# PF3D7_1128600 – CCR4-NOT transcription complex subunit 2, putative, Plasmodium falciparum [Q8II77]

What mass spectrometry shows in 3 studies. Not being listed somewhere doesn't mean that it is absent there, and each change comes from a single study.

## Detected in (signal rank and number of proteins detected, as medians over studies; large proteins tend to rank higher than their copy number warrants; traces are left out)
- gametocytes [#1000 of 4300 (1 study)]
- stage V gametocytes [#960 of 2300 (1 study)]
- cultured cells [#1400 of 4100 (1 study)]

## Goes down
- GD1 knockout vs wild type, day 3, in Plasmodium falciparum gametocytes in cultured human red blood cells: 1.6-fold (n=5)
- GD1 knockout vs wild type, day 5, in Plasmodium falciparum gametocytes in cultured human red blood cells: 2.7-fold (n=5)

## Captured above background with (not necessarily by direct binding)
- Md1-TurboID with biotin vs untagged wild type, in streptavidin pull-downs from Plasmodium falciparum NF54 gametocytes: quantified only in Md1-TurboID +biotin (n=3)